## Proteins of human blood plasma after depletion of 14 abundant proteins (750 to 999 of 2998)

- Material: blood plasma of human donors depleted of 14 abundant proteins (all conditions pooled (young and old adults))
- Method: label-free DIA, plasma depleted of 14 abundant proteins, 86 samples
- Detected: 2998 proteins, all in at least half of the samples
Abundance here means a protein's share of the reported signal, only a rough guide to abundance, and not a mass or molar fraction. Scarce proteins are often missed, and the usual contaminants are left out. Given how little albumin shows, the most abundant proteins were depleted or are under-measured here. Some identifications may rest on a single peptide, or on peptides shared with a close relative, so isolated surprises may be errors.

750. ITGA5 [P08648]; 5.7 ppm
751. PTK7 [Q13308]; 5.6 ppm
752. SPINT1 [O43278]; 5.6 ppm
753. STC2 [O76061]; 5.6 ppm
754. CD58 [P19256]; 5.6 ppm
755. LTBP1 [Q14766]; 5.6 ppm
756. SEMA3G [Q9NS98]; 5.6 ppm
757. COPB1 [P53618]; 5.6 ppm
758. RAN [P62826]; 5.5 ppm
759. VCP [P55072]; 5.5 ppm
760. HEG1 [Q9ULI3]; 5.5 ppm
761. ST13 [P50502]; 5.5 ppm
762. PTPRZ1 [P23471]; 5.5 ppm
763. HEXB [P07686]; 5.5 ppm
764. ANTXR1 [Q9H6X2]; 5.5 ppm
765. F8 [P00451]; 5.5 ppm
766. FABP1 [P07148]; 5.5 ppm
767. PSME1 [Q06323]; 5.4 ppm
768. DEFB1 [P60022]; 5.4 ppm
769. AMY2A [P04746]; 5.4 ppm
770. PM20D1 [Q6GTS8]; 5.4 ppm, detected in 74 of 86
771. SEMA4D [Q92854]; 5.4 ppm
772. MOGAT2 [Q3SYC2]; 5.4 ppm, detected in 76 of 86
773. POMGNT1 [Q8WZA1]; 5.3 ppm
774. EHD4 [Q9H223]; 5.3 ppm
775. VCAN [P13611]; 5.3 ppm
776. PCBP1 [Q15365]; 5.3 ppm
777. CYCS [P99999]; 5.3 ppm
778. FOLR2 [P14207]; 5.2 ppm
779. PSMB4 [P28070]; 5.2 ppm
780. IGKV3-20 [P01619]; 5.2 ppm
781. ENTPD5 [O75356]; 5.2 ppm
782. IGHV4-34 [P06331]; 5.2 ppm
783. PPIC [P45877]; 5.2 ppm
784. APP [P05067]; 5.1 ppm
785. NECTIN2 [Q92692]; 5.1 ppm
786. USH2A [O75445]; 5.1 ppm
787. EPHB4 [P54760]; 5.1 ppm
788. NECTIN3 [Q9NQS3]; 5.1 ppm
789. LILRA2 [Q8N149]; 5.1 ppm
790. BCAM [P50895]; 5.1 ppm
791. UBA1 [P22314]; 5.1 ppm
792. PCDH1 [Q08174]; 5 ppm
793. ESAM [Q96AP7]; 5 ppm
794. RNPEP [Q9H4A4]; 5 ppm
795. SELE [P16581]; 5 ppm
796. PSMA2 [P25787]; 5 ppm
797. LASP1 [Q14847]; 5 ppm
798. PSMA6 [P60900]; 5 ppm
799. DCBLD1 [Q8N8Z6]; 5 ppm
800. NME3 [Q13232]; 4.9 ppm
801. PFKM [P08237]; 4.9 ppm, detected in 80 of 86
802. TSKU [Q8WUA8]; 4.9 ppm
803. NTS [P30990]; 4.9 ppm, detected in 80 of 86
804. PLXNB1 [O43157]; 4.9 ppm
805. CLEC4M [Q9H2X3]; 4.9 ppm
806. HBD [P02042]; 4.9 ppm
807. FMOD [Q06828]; 4.8 ppm
808. GPT [P24298]; 4.8 ppm
809. CD9 [P21926]; 4.8 ppm
810. CRIP1 [P50238]; 4.8 ppm
811. NAGPA [Q9UK23]; 4.7 ppm
812. CSPG4 [Q6UVK1]; 4.7 ppm
813. NEK7 [Q8TDX7]; 4.7 ppm, detected in 62 of 86
814. DSTN [P60981]; 4.7 ppm
815. BLVRA [P53004]; 4.7 ppm
816. OPCML [Q14982]; 4.7 ppm, detected in 85 of 86
817. TUBA8 [Q9NY65]; 4.7 ppm
818. EHD1 [Q9H4M9]; 4.7 ppm
819. XPNPEP1 [Q9NQW7]; 4.7 ppm
820. ROR1 [Q01973]; 4.7 ppm
821. PRDX5 [P30044]; 4.6 ppm
822. GKN1 [Q9NS71]; 4.6 ppm
823. MYH11 [P35749]; 4.6 ppm
824. COL5A2 [P05997]; 4.6 ppm
825. NPEPL1 [Q8NDH3]; 4.6 ppm, detected in 68 of 86
826. PEBP1 [P30086]; 4.6 ppm
827. CDC37 [Q16543]; 4.5 ppm
828. NAPRT [Q6XQN6]; 4.5 ppm
829. PSAP [P07602]; 4.5 ppm
830. TNR [Q92752]; 4.5 ppm, detected in 71 of 86
831. GALNT7 [Q86SF2]; 4.5 ppm
832. PGA3 [P0DJD8]; 4.5 ppm
833. ADH5 [P11766]; 4.5 ppm
834. UGP2 [Q16851]; 4.5 ppm
835. PSMA5 [P28066]; 4.5 ppm
836. CAND1 [Q86VP6]; 4.5 ppm
837. PCMT1 [P22061]; 4.4 ppm
838. SDK1 [Q7Z5N4]; 4.4 ppm
839. HPD [P32754]; 4.4 ppm
840. ABO [P16442]; 4.4 ppm, detected in 43 of 86
841. FCRL5 [Q96RD9]; 4.4 ppm
842. FGL1 [Q08830]; 4.4 ppm
843. KCNC2 [Q96PR1]; 4.4 ppm, detected in 59 of 86
844. PDK2 [Q15119]; 4.4 ppm, detected in 71 of 86
845. GBE1 [Q04446]; 4.3 ppm
846. SYCN [Q0VAF6]; 4.3 ppm, detected in 81 of 86
847. CTSG [P08311]; 4.3 ppm
848. RPL3 [P39023]; 4.3 ppm, detected in 58 of 86
849. GRHPR [Q9UBQ7]; 4.2 ppm
850. TUBB3 [Q13509]; 4.2 ppm
851. TNFRSF21 [O75509]; 4.2 ppm
852. PLEKHG7 [Q6ZR37]; 4.2 ppm, detected in 69 of 86
853. GLO1 [Q04760]; 4.2 ppm
854. GPX1 [P07203]; 4.2 ppm
855. ACTN4 [O43707]; 4.2 ppm
856. ANXA3 [P12429]; 4.2 ppm
857. LYPD3 [O95274]; 4.2 ppm
858. CTSH [P09668]; 4.2 ppm
859. MMP3 [P08254]; 4.1 ppm
860. LIPG [Q9Y5X9]; 4.1 ppm
861. ALDH2 [P05091]; 4.1 ppm
862. MSLN [Q13421]; 4.1 ppm
863. DMTN [Q08495]; 4.1 ppm
864. PCOLCE2 [Q9UKZ9]; 4.1 ppm
865. GPD1 [P21695]; 4.1 ppm
866. CBR1 [P16152]; 4.1 ppm
867. PSMA3 [P25788]; 4 ppm
868. CALU [O43852]; 4 ppm
869. IGHV2-26 [A0A0B4J1V2]; 4 ppm, detected in 78 of 86
870. ALDH1L1 [O75891]; 4 ppm, detected in 85 of 86
871. BASP1 [P80723]; 3.9 ppm
872. GAS6 [Q14393]; 3.9 ppm
873. NAGA [P17050]; 3.9 ppm
874. SUMO3 [P55854]; 3.9 ppm
875. CCS [O14618]; 3.8 ppm
876. CNN2 [Q99439]; 3.8 ppm
877. GALNT1 [Q10472]; 3.8 ppm
878. MEPE [Q9NQ76]; 3.8 ppm
879. ACP1 [P24666]; 3.8 ppm, detected in 85 of 86
880. IL13RA1 [P78552]; 3.8 ppm
881. IDH1 [O75874]; 3.8 ppm
882. RNASE2 [P10153]; 3.8 ppm
883. S100A11 [P31949]; 3.8 ppm
884. WARS1 [P23381]; 3.8 ppm
885. ACY1 [Q03154]; 3.8 ppm
886. ACAT2 [Q9BWD1]; 3.8 ppm
887. ADH4 [P08319]; 3.8 ppm
888. ITGA6 [P23229]; 3.8 ppm
889. PA2G4 [Q9UQ80]; 3.7 ppm
890. PKHD1L1 [Q86WI1]; 3.7 ppm
891. PTPRB [P23467]; 3.7 ppm
892. DPP3 [Q9NY33]; 3.7 ppm
893. CHD6 [Q8TD26]; 3.7 ppm
894. GMPR [P36959]; 3.7 ppm
895. NQO2 [P16083]; 3.7 ppm
896. NCCRP1 [Q6ZVX7]; 3.7 ppm, detected in 82 of 86
897. KPNB1 [Q14974]; 3.7 ppm
898. PDCD10 [Q9BUL8]; 3.7 ppm
899. RNH1 [P13489]; 3.7 ppm
900. ATIC [P31939]; 3.7 ppm
901. CPM [P14384]; 3.7 ppm
902. TMEM25 [Q86YD3]; 3.7 ppm, detected in 83 of 86
903. DCN [P07585]; 3.7 ppm
904. SORL1 [Q92673]; 3.6 ppm, detected in 81 of 86
905. MYL12B/MYL12A [O14950]; 3.6 ppm
906. APLP1 [P51693]; 3.6 ppm
907. F11R [Q9Y624]; 3.6 ppm
908. MEGF10 [Q96KG7]; 3.6 ppm
909. CORO1B [Q9BR76]; 3.6 ppm
910. CRKL [P46109]; 3.6 ppm
911. GP6 [Q9HCN6]; 3.6 ppm
912. IL18BP [O95998]; 3.6 ppm
913. FABP5 [Q01469]; 3.6 ppm
914. HLA-DRB1 [P01911]; 3.6 ppm
915. TYMP [P19971]; 3.5 ppm
916. TXNL1 [O43396]; 3.5 ppm
917. SERPINB8 [P50452]; 3.5 ppm
918. PEAR1 [Q5VY43]; 3.5 ppm
919. CEACAM1 [P13688]; 3.5 ppm
920. FGFR3 [P22607]; 3.5 ppm
921. CAPN2 [P17655]; 3.5 ppm
922. GRB2 [P62993]; 3.5 ppm
923. SEMA3F [Q13275]; 3.5 ppm
924. ASL [P04424]; 3.5 ppm
925. SIL1 [Q9H173]; 3.5 ppm
926. CLEC11A [Q9Y240]; 3.5 ppm
927. TYRO3 [Q06418]; 3.5 ppm
928. MAPRE1 [Q15691]; 3.4 ppm
929. SERPINB6 [P35237]; 3.4 ppm
930. JAML [Q86YT9]; 3.4 ppm
931. MEGF9 [Q9H1U4]; 3.4 ppm
932. HIBADH [P31937]; 3.4 ppm, detected in 83 of 86
933. ITGB3 [P05106]; 3.4 ppm
934. GALNT6 [Q8NCL4]; 3.4 ppm
935. FAT4 [Q6V0I7]; 3.3 ppm
936. WFDC1 [Q9HC57]; 3.3 ppm
937. FCGR3B [O75015]; 3.3 ppm
938. TKFC [Q3LXA3]; 3.3 ppm
939. ABHD14B [Q96IU4]; 3.3 ppm
940. SLC38A10 [Q9HBR0]; 3.3 ppm
941. PXDN [Q92626]; 3.3 ppm
942. IGLV3-21 [P80748]; 3.3 ppm
943. IGF2 [P01344]; 3.3 ppm
944. PCDH9 [Q9HC56]; 3.3 ppm
945. PSMC4 [P43686]; 3.3 ppm, detected in 84 of 86
946. FAM234A [Q9H0X4]; 3.3 ppm
947. HSPA13 [P48723]; 3.3 ppm
948. RAP1A [P62834]; 3.3 ppm
949. PIGR [P01833]; 3.3 ppm
950. USP14 [P54578]; 3.3 ppm
951. NUTF2 [P61970]; 3.3 ppm, detected in 79 of 86
952. SEMA7A [O75326]; 3.2 ppm
953. LTBP2 [Q14767]; 3.2 ppm
954. AHCY [P23526]; 3.2 ppm
955. CD48 [P09326]; 3.2 ppm
956. CHAD [O15335]; 3.2 ppm
957. RAC2 [P15153]; 3.2 ppm, detected in 83 of 86
958. PDCD1LG2 [Q9BQ51]; 3.2 ppm
959. PTPA [Q15257]; 3.2 ppm
960. LPL [P06858]; 3.2 ppm
961. CDH17 [Q12864]; 3.2 ppm
962. SEMA4A [Q9H3S1]; 3.2 ppm
963. NAPG [Q99747]; 3.1 ppm
964. PYGB [P11216]; 3.1 ppm
965. SULT1A1 [P50225]; 3.1 ppm
966. CTSC [P53634]; 3.1 ppm
967. NELL2 [Q99435]; 3.1 ppm
968. PSMB5 [P28074]; 3.1 ppm
969. LTBP4 [Q8N2S1]; 3.1 ppm
970. RPIA [P49247]; 3.1 ppm
971. ACLY [P53396]; 3.1 ppm
972. SEZ6L2 [Q6UXD5]; 3 ppm
973. C17orf100 [A8MU93]; 3 ppm, detected in 83 of 86
974. WBP2 [Q969T9]; 3 ppm
975. LAG3 [P18627]; 3 ppm, detected in 85 of 86
976. APEH [P13798]; 3 ppm
977. DBN1 [Q16643]; 3 ppm
978. MMP19 [Q99542]; 3 ppm
979. PSMB3 [P49720]; 3 ppm
980. SAA1 [P0DJI8]; 3 ppm
981. PYGM [P11217]; 3 ppm
982. THY1 [P04216]; 3 ppm
983. LOX [P28300]; 3 ppm
984. C1QTNF5 [Q9BXJ0]; 3 ppm
985. AKR1A1 [P14550]; 3 ppm
986. CCT8 [P50990]; 3 ppm
987. ARHGAP18 [Q8N392]; 3 ppm
988. MME [P08473]; 3 ppm
989. GSTM1 [P09488]; 3 ppm, detected in 80 of 86
990. GXYLT1 [Q4G148]; 3 ppm
991. CPA1 [P15085]; 2.9 ppm
992. GGT1 [P19440]; 2.9 ppm
993. NRGN [Q92686]; 2.9 ppm
994. PTGES3 [Q15185]; 2.9 ppm
995. UBE2L3 [P68036]; 2.9 ppm
996. MIF [P14174]; 2.9 ppm
997. DNER [Q8NFT8]; 2.9 ppm
998. CBLN4 [Q9NTU7]; 2.9 ppm
999. CR1 [P17927]; 2.9 ppm